# Xenopus tropicalis cttn, Cortactin

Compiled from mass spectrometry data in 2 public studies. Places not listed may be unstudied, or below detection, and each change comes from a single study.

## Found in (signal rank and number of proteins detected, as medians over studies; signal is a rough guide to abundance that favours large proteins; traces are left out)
- stratum corneum  rank 76 of 290 (1 study)
- toe tip  rank 710 of 2300 (1 study)
- toe tip with claw  rank 830 of 2100 (1 study)
- back skin  rank 960 of 2100 (1 study)